Endocannabinoids and related lipid mediators in adipose tissue of two-week-old lambs

Adipose tissue was taken from two-week-old lambs born at low altitude, which serve as normoxic controls in a study of chronic gestational hypoxia. A targeted LC-MS/MS panel quantified monoacylglycerols, N-acylethanolamines, N-acylglycines and nitrated fatty acids. These lipids signal through cannabinoid and PPAR receptors and help regulate energy balance and inflammation.

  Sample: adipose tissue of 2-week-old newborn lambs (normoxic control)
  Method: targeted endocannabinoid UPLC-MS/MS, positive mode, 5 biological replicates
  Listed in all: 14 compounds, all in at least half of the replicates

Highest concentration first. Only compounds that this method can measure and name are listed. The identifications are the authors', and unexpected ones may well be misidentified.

1. MG 18:1
2. MG 18:2
3. MG 20:4
4. NAE 18:1
5. NAE 18:2
6. NAGly 18:1
7. NAE 18:3
8. NAE 22:6
9. NAE 20:4
10. 10-Nitrolinoleic acid  found in 4 of 5
11. NAGly 20:4
12. 9-Nitrooleic acid  found in 3 of 5
13. NAE 20:3
14. NAE 22:4

Oleoylglycerol dominates, and linoleoylglycerol is the second most abundant species. Among the N-acylethanolamines, the oleoyl form is highest.